# SPBC31F10.16 (Uncharacterized protein C31F10.16), Schizosaccharomyces pombe

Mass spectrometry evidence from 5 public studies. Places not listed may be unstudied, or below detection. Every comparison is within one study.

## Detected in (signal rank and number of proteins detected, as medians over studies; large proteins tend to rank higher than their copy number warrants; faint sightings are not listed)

- cultured cells [rank 810 of 2400 (4 studies, 790 to 1500)]

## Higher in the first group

- fission yeast p41-nmt1:slp1 cells grown in EMM; thiamine (3 h, slp1 repression) vs no thiamine (3 h): 1.6× (n=4)
- fission yeast p41-nmt1:slp1 cells grown in EMM; thiamine (4 h, slp1 repression) vs 0 h: 1.8× (n=4)
- fission yeast p41-nmt1:slp1 cells grown in EMM; thiamine (5 h, slp1 repression) vs 0 h: 2.1× (n=4)
- fission yeast p41-nmt1:slp1 cells grown in EMM; thiamine (6 h, slp1 repression) vs 0 h: 2.4× (n=4)
- culture medium of Schizosaccharomyces pombe cells grown in defined synthetic medium for 12 h; phosphate starvation for 12 h vs phosphate-replete medium: 1.8× (n=3)